Caenorhabditis elegans Zinc finger protein mex-5 (mex-5)

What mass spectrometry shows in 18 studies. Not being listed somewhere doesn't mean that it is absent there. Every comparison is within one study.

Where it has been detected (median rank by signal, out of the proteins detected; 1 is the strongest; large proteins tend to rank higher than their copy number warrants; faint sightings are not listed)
• gravid adult — no. 780 of 3400 (1 study)
• gonad — no. 920 of 2700 (1 study)
• whole body — no. 1600 of 5200 (4 studies, 1500 to 3000)
• whole organism — no. 1900 of 3800 (5 studies, 1200 to 2200)
• whole animal — no. 2400 of 5000 (3 studies, 2100 to 3700)
• young adult — no. 2800 of 5400 (1 study)

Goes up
• daf-2(e1370) vs wild type, both at day 15 of adulthood [whole adult C. elegans worms]: 3.8x (n=4)
• 200 µg/mL silica nanoparticles vs water mock control [whole 4-day-old adult Caenorhabditis elegans EG1285 unc-47p::GFP GABAergic reporter worms]: 1.6x (n=6)
• cisplatin (300 ug/ml, 6 h) vs untreated, in sek-1 mutants [1-day-old adult Caenorhabditis elegans sek-1 mutant worms]: 1.5x (n=4)

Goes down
• day 6 vs day 0, wild type [insoluble protein aggregates from Caenorhabditis elegans]: 1.7x (n=3)
• tif-1A RNAi vs control RNAi at adult day 12 [whole adult Caenorhabditis elegans worms fed E. coli HT115]: 1.5x (n=5)
• metformin (100 mM) vs untreated, in wild-type worms [whole wild-type Caenorhabditis elegans worms grown on E. coli]: 2x (n=3)

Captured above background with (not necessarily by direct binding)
• UV-crosslinked vs non-crosslinked oligo(dT) capture, wild type [oligo(dT) pull-downs from young adult wild-type Caenorhabditis elegans worms]: 45x (n=2)
• UV-crosslinked vs non-crosslinked oligo(dT) capture, vhl-1(ok161) mutant [oligo(dT) pull-downs from young adult vhl-1(ok161) mutant Caenorhabditis elegans worms]: 20x (n=2)

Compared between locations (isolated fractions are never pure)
• gonad vs intestine, tissue pooled from five worms [Caenorhabditis elegans]: 7.7x higher (n=4)